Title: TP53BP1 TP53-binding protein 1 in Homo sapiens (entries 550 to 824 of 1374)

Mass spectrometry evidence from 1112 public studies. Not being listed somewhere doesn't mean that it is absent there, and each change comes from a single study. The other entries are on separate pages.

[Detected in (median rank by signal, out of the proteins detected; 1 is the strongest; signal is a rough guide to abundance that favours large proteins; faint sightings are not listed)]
meningioma  no. 1500 of 2100 (1 study)
kidney tubules  no. 2300 of 5000 (1 study)
substantia nigra  no. 2300 of 5000 (2 studies, 1500 to 3100)
skin mast cells  no. 1800 of 2900 (1 study)
CD4+CCR6+ T cells  no. 2300 of 5000 (1 study)
intrahepatic cholangiocarcinoma cell lines  no. 1700 of 2700 (1 study)
CD8+ CAR-T cells  no. 2600 of 6400 (1 study)
dorsolateral prefrontal cortex  no. 1800 of 2800 (1 study)
ChiPS4 cells  no. 2000 of 3900 (1 study)
MOLM-13 cells  no. 2500 of 5800 (3 studies, 2300 to 3400)
HPB-ALL cells  no. 1900 of 3200 (1 study)
SK-MEL-2 cells  no. 2700 of 6600 (1 study)
adrenal gland  no. 2800 of 6900 (2 studies, 2100 to 3400)
adipose-derived stem cells  no. 1800 of 3100 (1 study)
PL45 cells  no. 1700 of 2500 (1 study)
SK-MEL-147 cells  no. 3000 of 8000 (1 study)
H1975 cells  no. 1800 of 3000 (1 study)
cerebral cortex  no. 2500 of 5600 (3 studies, 520 to 3900)
BLM cells  no. 3000 of 7700 (1 study)
white matter  no. 2800 of 6900 (1 study)
liver metastasis  no. 2900 of 7000 (1 study)
HEK293 Flp-In cells  no. 3200 of 8400 (1 study)
colon goblet cells  no. 2800 of 6800 (1 study)
HL-60 cells  no. 2600 of 5700 (3 studies, 1000 to 3400)
SK-HEP-1 cells  no. 2100 of 3600 (1 study)
NCI-H1650 cells  no. 2000 of 3300 (1 study)
thyroid gland  no. 2200 of 4100 (2 studies, 1900 to 2600)
RCC4 cells  no. 2800 of 6300 (1 study)
kidney  no. 2400 of 4700 (2 studies, 1800 to 2900)
pancreatic tumor epithelium  no. 1900 of 3200 (1 study)
MV4-11 cells  no. 2800 of 6700 (5 studies, 2100 to 4000)
cultured adipocytes  no. 2700 of 6000 (1 study)
endometrium  no. 2200 of 4000 (1 study)
exocrine pancreas  no. 2600 of 5800 (2 studies, 2600 to 2700)
perirhinal cortex  no. 2400 of 4900 (1 study)
keratinocytes  no. 2300 of 4200 (4 studies, 1800 to 2700)
trophectoderm-like cells  no. 3300 of 8600 (1 study)
skin  no. 2200 of 4100 (4 studies, 1700 to 3500)
pancreas  no. 2800 of 6200 (3 studies, 1400 to 3400)
2102Ep cells  no. 2000 of 3200 (1 study)
cardiac fibroblasts  no. 2200 of 3900 (1 study)
H460 cells  no. 2500 of 4800 (2 studies, 1300 to 3600)
iPSC-derived microglia  no. 2900 of 6700 (2 studies, 1800 to 4000)
CHLA-266 cells  no. 1900 of 2700 (1 study)
Caki-2 cells  no. 2100 of 3300 (1 study)
VL-17A cells  no. 2800 of 6100 (1 study)
bone marrow mesenchymal progenitor cells  no. 2100 of 3500 (1 study)
T cells  no. 2500 of 4600 (4 studies, 1700 to 3600)
Purkinje cells  no. 2100 of 3400 (1 study)
urinary bladder  no. 2500 of 4600 (1 study)
SK-MEL-239 cells  no. 2500 of 4700 (1 study)
intermediate monocytes  no. 2400 of 4100 (1 study)
OMM2.3 cells  no. 2100 of 3300 (1 study)
SW1463 cells  no. 3500 of 8600 (1 study)
esophagus  no. 2900 of 5800 (3 studies, 2400 to 3400)
CD3+ T cells  no. 2100 of 3100 (1 study)
patient-derived glioblastoma cells  no. 2400 of 4100 (1 study)
jejunal enteroids  no. 3100 of 6700 (1 study)
143B cells  no. 2600 of 4500 (1 study)
MUTZ-3 cells  no. 2500 of 4200 (1 study)
SKM-1 cells  no. 3000 of 6000 (1 study)
epidermis of skin equivalent  no. 2300 of 3700 (1 study)
fibroblasts (Homo sapiens with human cytomegalovirus)  no. 3200 of 6600 (1 study)
HEK293A cells  no. 2600 of 4400 (1 study)
liver  no. 2900 of 5600 (3 studies, 2500 to 3200)
pancreatic stroma  no. 2900 of 5300 (1 study)
limbal epithelial stem cells  no. 2500 of 4100 (1 study)
monocyte-derived macrophages  no. 3100 of 6300 (2 studies, 2400 to 3900)
monocytes  no. 2500 of 3900 (1 study)
ALL-SIL cells  no. 2300 of 3300 (1 study)
oral squamous cell carcinoma  no. 2700 of 4600 (1 study)
KM12C cells  no. 3300 of 6800 (1 study)
bone marrow stromal stem cells  no. 2400 of 3700 (1 study)
A375R cells  no. 3100 of 5600 (1 study)
A549-ACE2 cells (Homo sapiens with Severe acute respiratory syndrome-related coronavirus)  no. 3100 of 5700 (1 study)
right atrium  no. 3000 of 5200 (2 studies, 2500 to 3400)
colon  no. 2800 of 4400 (3 studies, 2000 to 3200)
macrophages  no. 2600 of 3900 (1 study)
Kasumi-1 cells  no. 2800 of 4500 (3 studies, 1700 to 4100)
anterior lens capsule  no. 3100 of 5500 (1 study)
intestinal organoid monolayers (Homo sapiens with microbial community)  no. 3400 of 6300 (1 study)
temporal cortex  no. 2900 of 4800 (2 studies, 2600 to 3300)
NCI-H660 cells  no. 4200 of 9500 (1 study)
colorectal tumor  no. 3400 of 6100 (3 studies, 2700 to 3900)
liver spheroids  no. 3400 of 5900 (1 study)
myocardium  no. 3400 of 6000 (1 study)
HEL cells  no. 3300 of 5500 (1 study)
mammary epithelial and breast cancer cell lines  no. 2900 of 4300 (1 study)
EGI-1 cells  no. 3400 of 5800 (1 study)
skeletal muscle  no. 3200 of 5100 (1 study)
organotypic epidermis  no. 3700 of 6700 (1 study)
exocrine pancreas parenchyma  no. 3500 of 5900 (1 study)
THP-1 cells (Homo sapiens with Semliki Forest virus)  no. 3200 of 4900 (1 study)
germinal vesicle oocytes  no. 3700 of 6000 (1 study)
induced hepatocytes  no. 3700 of 5900 (1 study)
left atrium  no. 3600 of 5300 (1 study)
2-cell embryo  no. 3900 of 6100 (1 study)
thoracic aorta  no. 4300 of 6800 (1 study)
microglia  no. 4600 of 7200 (1 study)
skin organoid epidermis  no. 4800 of 7100 (1 study)

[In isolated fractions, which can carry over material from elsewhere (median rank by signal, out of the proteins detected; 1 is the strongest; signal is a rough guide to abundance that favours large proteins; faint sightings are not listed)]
fibroblasts, nucleus (Homo sapiens with Murine respirovirus)  no. 130 of 6600 (1 study)
fibroblasts, nucleus  no. 140 of 6600 (1 study)
RPE1 cells, chromatin  no. 130 of 4600 (1 study)
foreskin fibroblasts, nucleus  no. 180 of 4500 (1 study)
Huh7 cells, nucleus  no. 190 of 4200 (1 study)
RPE1 cells, DNA-protein cross-links  no. 190 of 2200 (1 study)
REH cells, nucleus  no. 150 of 1400 (1 study)
HL-60 cells, nucleus  no. 150 of 1300 (1 study)
JEG-3 cells, extracellular vesicles  no. 180 of 1600 (1 study)
HAP1 cells, nucleus  no. 220 of 2400 (1 study)
lung cancer cell lines, culture medium  no. 390 of 4100 (1 study)
cancer-associated fibroblasts, culture medium  no. 410 of 4100 (1 study)
HCT116 cells, nucleus  no. 340 of 2700 (3 studies, 120 to 760)
retina, RIPA buffer extract  no. 480 of 4600 (1 study)
HEK293 cells, chromatin  no. 480 of 4500 (1 study)
colorectal cancer cell lines, culture medium  no. 480 of 4100 (1 study)
fetal cortex cerebroids, soluble ECM fraction  no. 400 of 2800 (1 study)
angular gyrus, sarkosyl-insoluble fraction  no. 660 of 7500 (1 study)
PC-3 cells, membranes  no. 520 of 4600 (1 study)
engineered vascular tissue, ECM-enriched extract (guanidine)  no. 700 of 7800 (1 study)
pancreatic cancer cell lines, culture medium  no. 550 of 4100 (1 study)
HEK293 cells, nucleoplasm  no. 550 of 4000 (1 study)
iPSC-derived cardiac fibroblast matrix, decellularized extracellular matrix  no. 670 of 5700 (1 study)
U2OS cells, microtubule-enriched residue  no. 470 of 2800 (1 study)
kidney organoids, cellular fraction  no. 570 of 4100 (1 study)
HEK293F cells, nucleus  no. 650 of 5100 (1 study)
AC16 cells, extracellular vesicles  no. 460 of 2000 (1 study)
U2OS cells, chromatin  no. 630 of 3600 (2 studies, 590 to 670)
pancreatic cancer stem cells, culture medium  no. 400 of 1400 (1 study)
kidney organoids, extracellular matrix  no. 680 of 3500 (1 study)
BEAS-2B cells, nucleus  no. 720 of 3600 (1 study)
HEK293 cells, exported nanoparticle-condensate complexes  no. 620 of 2500 (1 study)
LS1034 cells, culture medium  no. 930 of 5700 (1 study)
K562 cells, NP-40-soluble fraction  no. 910 of 5400 (1 study)
BLaER1 cells, chromatin  no. 870 of 4800 (1 study)
HEK293T cells, microsomes  no. 1000 of 6400 (1 study)
hippocampus, lysis buffer extract  no. 860 of 4300 (1 study)
MDS-L cells, nucleus  no. 650 of 2400 (1 study)
fetal cortex cerebroids, insoluble extracellular matrix fraction  no. 690 of 2500 (1 study)
iPSC-derived astrocytes, culture medium  no. 780 of 3100 (1 study)
KBM-7 cells, chromatin  no. 820 of 3200 (1 study)
fibroblasts, cytosol  no. 1100 of 6100 (1 study)
HEK293 cells, Sarkosyl-soluble fraction  no. 850 of 3300 (1 study)
iPSC-derived cortical neurons, insoluble fraction  no. 850 of 3200 (1 study)
iPSC-derived motor neurons, synaptosomes  no. 860 of 3300 (1 study)
hippocampus, RIPA buffer extract  no. 970 of 4200 (1 study)
PANC-1 cells, culture medium  no. 810 of 2800 (1 study)
U2OS cells, nucleus  no. 880 of 3100 (1 study)
retina, lysis buffer extract  no. 1200 of 4400 (1 study)
fibroblasts, cytosol (Homo sapiens with Murine respirovirus)  no. 1400 of 5900 (1 study)
glioblastoma cells, mitochondria-associated membranes  no. 1600 of 7500 (1 study)
HEK293 cells, soluble fraction  no. 1200 of 4300 (1 study)
fibroblasts, organelles  no. 1600 of 6700 (1 study)
MDA-MB-231 cells, nucleus  no. 1300 of 4600 (1 study)
SW480 cells, culture medium  no. 1500 of 5100 (1 study)
HBEC34-KT cells, culture medium  no. 1500 of 5000 (1 study)
fibroblasts, organelles (Homo sapiens with Murine respirovirus)  no. 1700 of 6700 (1 study)
engineered vascular tissue, soluble extract  no. 2300 of 8100 (1 study)

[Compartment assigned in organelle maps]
nucleus  NCI-H1568 cells, NCI-H1975 cells, NCI-H727 cells, U2OS cells, liver, HEK293 cells, SGBS adipocytes, SGBS preadipocytes

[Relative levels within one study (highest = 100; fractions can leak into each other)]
endometrium cancer cell lines 100, bone cancer cell lines 95, soft tissue cancer cell lines 90, urinary tract cancer cells 86, down to haematopoietic and lymphoid cancer cell lines 40
MDA-MB-453 cells 100, SUM185PE cells 60, BT-549 cells 46, HCC1599 cells 44, down to MDA-MB-468 cells 37
cortical neurons 100, neural progenitor cells 40, induced pluripotent stem cells 11
hepatic stellate cells 100, liver sinusoidal endothelial cells 60, Kupffer cells 20
embryoid bodies 100, foreskin fibroblasts 75, induced pluripotent stem cells 48
ACHN cells 100, A-498 cells 75, ECRF24 cells 69, Caki-2 cells 55, down to Caki-1 cells 34
THP-1 cells 100, NB4 cells 86, UT-7 cells 86, SET-2 cells 85, down to Kasumi-1 cells 11
G-361 cells 100, RPMI-7951 cells 93, SH-4 cells 61, SK-MEL-1 cells 47, down to SK-MEL-3 cells 39
COG-LL-402h cells 100, MOLT-14 cells 87, COG-LL-355h cells 79, MN-60 cells 76, down to NALM-6 cells 19
TT cells 100, KYSE-270 cells 59, SU.86.86 cells 36, COR-L24 cells 30
HFE cells 100, MKN cells 30
fractions of trophectoderm stem cells: whole 100
SK-N-AS cells 100, CAL-33 cells 54, HEK293T cells 48, Jurkat cells 47
PH5CH hepatocytes 100, HLE cells 73, SNU-182 cells 67, SNU-387 cells 55, down to Hep3B cells 26
NCI-H2030 cells 100, LPS141 cells 58, K562 cells 56, MCF7 cells 53, down to Jurkat cells 38
PANC-1 cells 100, HPAC cells 52, MIA PaCa-2 cells 52, SW1990 cells 29, down to AsPC-1 cells 18
PH5CH-LTm cells 100, PH5CM-LTb1 cells 84, PH5CH cells 80, HLE cells 59, down to Hep3B cells 21
A2780 cells 100, IGROV1 cells 74, NIH:OVCAR-3 cells 72, KURAMOCHI cells 71, down to JHOC-5 cells 33
fractions of neural stem cells: nucleus 100, whole 20, cytosol 18
MOLM-16 cells 100, K562 cells 42, NOMO-1 cells 33
fractions of HEK293T cells: whole 100, microsomes 45, REEP5-positive ER membrane vesicles 30
fractions of HEK293T cells: whole 100, SEC61b-positive ER membrane vesicles 56, microsomes 52

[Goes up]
6 Gy irradiation (48 h) vs untreated, in PBRM1 knockout cells — human 1BR3-hTERT immortalized fibroblasts — 1.6-fold (n=2)
BT-549 triple-negative breast cancer cells vs non-tumorigenic MCF-10A cells — human BT-549 breast cancer cells vs human MCF-10A breast epithelial cells — 1.7-fold (n=9)
day 25 vs day 0 of differentiation — human cerebral organoids derived from stem cells — 1.6-fold (n=4)
day 43 vs day 0 of differentiation — human cerebral organoids derived from stem cells — 1.4-fold (n=4)
day 70 vs day 0 of differentiation — human cerebral organoids derived from stem cells — 1.4-fold (n=4)
colorectal cancer tumor vs adjacent normal tissue — colon tissue from colorectal cancer patients — 1.8-fold (n=45)
neurons vs neural progenitor cells — cortical neurons differentiated from human induced pluripotent stem cells vs neural progenitor cells differentiated from human induced pluripotent stem cells — 2.4-fold (n=6)
cortical organoids (IDMA medium) vs undifferentiated iPSCs — 10-week cortical organoids differentiated from human induced pluripotent stem cells vs human induced pluripotent stem cells (UCLiOO017-A-1 line) — 1.7-fold (n=3)
14 days of differentiation (PBS) vs undifferentiated — human neural stem cells differentiated in culture for 14 days vs human neural stem cells in culture — 2-fold (n=3)
30 days of differentiation vs undifferentiated stem cells — human neocortex-derived neuroepithelial stem cell cultures — 2.8-fold (n=3)
60 days of differentiation vs undifferentiated stem cells — human neocortex-derived neuroepithelial stem cell cultures — 2.6-fold (n=3)
90 days of differentiation vs undifferentiated stem cells — human neocortex-derived neuroepithelial stem cell cultures — 2-fold (n=3)
120 days of differentiation vs undifferentiated stem cells — human neocortex-derived neuroepithelial stem cell cultures — 3.1-fold (n=2)
embryoid bodies vs iPSCs — embryoid bodies differentiated from human hi12 iPSCs vs human hi12 induced pluripotent stem cells — 2.1-fold (n=3)
Alzheimer's disease (Braak 4-6) vs non-demented controls (Braak 0-3) — frontal cortex tissue homogenates from human donors — 1.6-fold (n=30)
cerebral amyloid angiopathy vs non-demented controls (Braak 0-3) — frontal cortex tissue homogenates from human donors — 1.7-fold (n=5)
USP18 knockout vs wild type, both treated with IFN — human HAP1 cells — 1.6-fold (n=3)
NAA30 knockout vs wild type — human HAP1 cells — 2.6-fold (n=4)
NAA35 knockout vs wild type — human HAP1 cells — 2.9-fold (n=4)
heat shock vs control — crude chromatin fraction of human HEK293 cells — 1.6-fold (n=3)
chronic heat stress 39 °C for 1 day vs 37 °C, wild type — human HEK293T cells — 1.5-fold (n=3)
chronic heat stress 39 °C for 4 days vs 37 °C, wild type — human HEK293T cells — 1.6-fold (n=3)
chronic heat stress 39 °C for 4 days vs 37 °C, Hsp90α knockout — human HEK293T cells — 1.6-fold (n=3)
HNF4A DNA-binding domain deletion vs wild type, at day 9 — hepatic progenitor cells (day 9 of differentiation) derived from human embryonic stem cells — 2.3-fold (n=4)
miR-940 overexpression vs control pre-miR transfection — human HT-1080 fibrosarcoma cells — 1.5-fold (n=4)
50 µM mitragynine (24 h) vs DMSO vehicle — human HT-29 colorectal adenocarcinoma cells — 2-fold (n=5)
day 7 vs day 0 of differentiation — human imBMEP-A immortalized bone marrow erythroid progenitor cells — 4.8-fold (n=8)
day 1 vs day 0 of neuronal differentiation — H9 human embryonic stem cells differentiating into induced neurons by NGN2 induction — 1.6-fold (n=2)
day 4 vs day 0 of neuronal differentiation — H9 human embryonic stem cells differentiating into induced neurons by NGN2 induction — 1.4-fold (n=2)
day 6 vs day 0 of neuronal differentiation — H9 human embryonic stem cells differentiating into induced neurons by NGN2 induction — 1.7-fold (n=2)
day 8 vs day 0 of neuronal differentiation — H9 human embryonic stem cells differentiating into induced neurons by NGN2 induction — 1.8-fold (n=2); this study has 2 more such comparisons
9 days of differentiation vs undifferentiated iPSCs — human iPSC-derived NGN2-induced glial-free excitatory neurons (igNeurons) differentiated from iPSCs — 1.9-fold (n=3)
day 7 of neuronal induction vs undifferentiated iPSCs — human iPSC-derived cells carrying doxycycline-inducible NGN2, cultured feeder-free — 1.5-fold (n=3)
JC polyomavirus infection (day 14) vs mock infection — small extracellular vesicles from the supernatant of human iPSC-derived astrocytes — 3.1-fold (n=4)
JC polyomavirus infection (day 28) vs mock infection — small extracellular vesicles from the supernatant of human iPSC-derived astrocytes — quantified only in JCPyV D28 (n=4)
day 7 of neuronal differentiation vs undifferentiated iPSCs — human KOLF2.1J iPSCs differentiated into neurons in culture — 1.8-fold (n=5)
day 10 of neuronal differentiation vs undifferentiated iPSCs — human KOLF2.1J iPSCs differentiated into neurons in culture — 1.6-fold (n=5)
day 14 of neuronal differentiation vs undifferentiated iPSCs — human KOLF2.1J iPSCs differentiated into neurons in culture — 1.7-fold (n=5)
day 21 of neuronal differentiation vs undifferentiated iPSCs — human KOLF2.1J iPSCs differentiated into neurons in culture — 1.8-fold (n=5)
day 5 vs day 0 of doxycycline-induced NGN3 differentiation — human NGN3-inducible iPSC-derived neurons (NGN3m line) differentiated in culture — 1.6-fold (n=3)
day 5 vs day 3 of doxycycline-induced NGN3 differentiation — human NGN3-inducible iPSC-derived neurons (NGN3m line) differentiated in culture — 1.6-fold (n=3)
PMA vs untreated, in SNORD127-inactivated cells — human K562 cells with SNORD127 gene inactivated — 1.8-fold (n=3)
PMA vs untreated, in SNORD98-inactivated cells — human K562 cells with SNORD98 gene inactivated — 1.7-fold (n=4)
PMA vs untreated, in SNORD91A-inactivated cells — human K562 cells with SNORD91A gene inactivated — 1.9-fold (n=4)
differentiation day 2 (48 h) vs proliferating myoblasts (day -1) — immortalized human KM155C25 skeletal muscle satellite cells — 1.3-fold (n=3)
differentiation day 3 (72 h) vs proliferating myoblasts (day -1) — immortalized human KM155C25 skeletal muscle satellite cells — 1.5-fold (n=3)
differentiation day 4 (96 h) vs proliferating myoblasts (day -1) — immortalized human KM155C25 skeletal muscle satellite cells — 1.6-fold (n=3)
hepatocellular carcinoma tumor vs adjacent non-tumor tissue — liver tissue from patients with hepatocellular carcinoma — 3.2-fold (n=124)
day 15 of differentiation vs day 0, wild type — human LUHMES cells differentiated towards neurons in culture — 4.3-fold (n=3)
TGF-β1 (10 days) vs untreated — human MCF10A cells — 1.6-fold (n=2)
FGF2 (24 h) vs control — human MCF-7 breast cancer cells — 1.5-fold (n=3)
palbociclib (7 days) vs DMSO — serum-free culture medium of human MDA-MB-231 breast cancer cells — 1.4-fold (n=3)
neural progenitor cells vs pluripotent stem cells — neural progenitor cells differentiated from human induced pluripotent stem cells vs human induced pluripotent stem cells — 3.3-fold (n=6)
day 21 neural stem cells vs day 0 iPSCs — 3D neural stem cell spheroids derived from human SBAD2 iPSCs by neural induction vs human SBAD2 induced pluripotent stem cells — 4-fold (n=5)
500 nM brequinar (7 days) vs DMSO — human PaTu-8902 pancreatic cancer cells — 1.4-fold (n=3)
doxycycline-induced EWSR1-FLI1 knockdown vs untreated — human POE Ewing sarcoma cells with doxycycline-inducible EWSR1-FLI1 shRNA — 1.6-fold (n=3)
day 3 vs day 0 of neuronal induction, 2D culture — human ReNcell neural stem cells differentiated into neurons — 1.5-fold (n=2)
day 8 vs day 0 of neuronal induction, 2D culture — human ReNcell neural stem cells differentiated into neurons — 1.4-fold (n=2)
rosiglitazone vs DMSO (8 days) — in vitro differentiated human SGBS adipocytes — 1.5-fold (n=3)
10 µM TBBPA vs DMSO (8 days) — in vitro differentiated human SGBS adipocytes — 1.7-fold (n=4)
retinoic acid (7 days) vs vehicle — human SH-SY5Y neuroblastoma cells — 2.2-fold (n=3)
differentiated vs undifferentiated, wild type — human SH-SY5Y neuroblastoma cells — 1.9-fold (n=3)
retinoic acid in 10% FBS for 6 days vs undifferentiated — human SH-SY5Y neuroblastoma cells — 1.6-fold (n=3)
retinoic acid then retinoic acid plus TPA in 10% FBS for 6 days vs undifferentiated — human SH-SY5Y neuroblastoma cells — 1.8-fold (n=3)
retinoic acid in 3% FBS for 6 days vs undifferentiated — human SH-SY5Y neuroblastoma cells — 1.6-fold (n=3)
8 days vs 0 min of differentiation — human pluripotent stem cells differentiating into cerebral organoids — 1.5-fold (n=4)
oxaliplatin vs untreated, both with scramble siRNA — human SW620 colorectal cancer cells — 3.3-fold (n=3)
oxaliplatin vs untreated, both with OGT knockdown — human SW620 colorectal cancer cells — 2.5-fold (n=3)

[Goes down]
22Rv1 prostate cancer cells vs benign RWPE-1 cells, both in MEM — human 22Rv1 prostate cancer cells vs human RWPE-1 benign prostate epithelial cells — 1.8-fold (n=3)
BRAF-inhibitor-resistant A375R vs parental A375, both DMSO-treated — BRAF-inhibitor-resistant human A375R melanoma cells selected with PLX4032 vs human A375 melanoma cells — 1.7-fold (n=4)
osteogenic induction for 14 days vs growth medium (day 0), mock control cells — human ASC/TERT1 adipose-derived mesenchymal stem cells carrying an empty vector — 1.5-fold (n=3)
EBV infection (4 days) vs uninfected — primary B cells isolated from human peripheral blood and cultured — 1.4-fold (n=3)
EBV infection (7 days) vs uninfected — primary B cells isolated from human peripheral blood and cultured — 1.5-fold (n=3)
EBV infection (14 days) vs uninfected — primary B cells isolated from human peripheral blood and cultured — 1.4-fold (n=3)
EBV infection (28 days) vs uninfected — primary B cells isolated from human peripheral blood and cultured — 1.3-fold (n=3)
differentiated cells vs stem cells — differentiated epithelial cells of human colon organoids grown in vitro vs stem cells of human colon organoids grown in vitro — 2.6-fold (n=3)
goblet cells vs stem cells — goblet cells of human colon organoids grown in vitro vs stem cells of human colon organoids grown in vitro — 1.5-fold (n=3)
DAP5 shRNA knockdown vs non-targeting shRNA — human H9 embryonic stem cells grown on Matrigel after passage on mouse feeder fibroblasts — 1.6-fold (n=4)
AAV5 triple transfection (72 h) vs mock transfection — human FreeStyle 293-F (HEK293) suspension cells — 1.8-fold (n=3)
MG132 vs DMSO in cysteine-free medium — human HEK293T cells — 1.8-fold (n=4)
day 11 vs day 7 of culture — human hematopoietic stem cells cultured ex vivo — 3.9-fold (n=4)
day 12 of hepatogenic differentiation vs day 0 undifferentiated — human induced pluripotent stem cells undergoing hepatogenic differentiation — 1.8-fold (n=4)
PHLDA1 silencing vs control shRNA — human IMR-32 neuroblastoma cells stably transduced with shRNA lentivirus — 1.9-fold (n=5)
day 60 vs day 5 of maturation, cTnC D65A mutant — human iPSC-derived cardiomyocytes — 3.2-fold (n=3)
day 17 of differentiation vs day 0 iPSCs — human Ff-I01 iPSCs differentiated into hepatocyte-like cells in 2D culture — 1.5-fold (n=2)
day 21 of differentiation vs day 0 iPSCs — human Ff-I01 iPSCs differentiated into hepatocyte-like cells in 2D culture — 2.6-fold (n=3)
apical-out suspension culture vs Matrigel culture, both in differentiation medium for 6 days — human jejunal enteroids derived from adult stem cells — 4.4-fold (n=4)
heat shock (0 h recovery) vs mock shock — NP-40-soluble proteins of human K562 cells — 1.4-fold (n=3)
hepatocellular carcinoma vs intrahepatic cholangiocarcinoma on normal liver — fresh-frozen tumour tissue from patients with liver or bile duct cancers — 13-fold (n=6)
LNCaP prostate cancer cells vs benign RWPE-1 cells, both in MEM — human LNCaP prostate cancer cells vs human RWPE-1 benign prostate epithelial cells — 2-fold (n=3)
actinomycin D (18 h) vs untreated — human MDA-MB-231 breast cancer cells — 1.8-fold (n=5)
day 120 vs day 40 in hSYN1::dTomato+ neurons — hSYN1::dTomato-positive cells FACS-sorted from telencephalic organoids grown from human H9 dual reporter stem cells — 1.4-fold (n=3)
wheldone (1 µM, 24 h) vs DMSO — human OV231 ovarian cancer cells — 1.9-fold (n=3)
long-term zinc treatment vs untreated — human PC-3 prostate cancer cells — 1.7-fold (n=3)